== oxoglutarate dehydrogenase (succinyl-transferring) (ogdh), Xenopus tropicalis ==

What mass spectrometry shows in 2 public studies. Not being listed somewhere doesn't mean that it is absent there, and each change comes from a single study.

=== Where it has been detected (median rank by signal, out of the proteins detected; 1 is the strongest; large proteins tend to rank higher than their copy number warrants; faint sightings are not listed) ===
* embryo	rank 270 of 1900 (1 study)
* toe tip with claw	rank 390 of 2100 (1 study)
* toe tip	rank 460 of 2300 (1 study)
* back skin	rank 710 of 2100 (1 study)

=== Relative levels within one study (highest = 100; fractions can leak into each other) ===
* toe tip with claw 100, toe tip 63, back skin 31

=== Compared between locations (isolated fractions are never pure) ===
* Xenopus tropicalis | clawed inner toe tips vs back skin | 3x higher (n=3)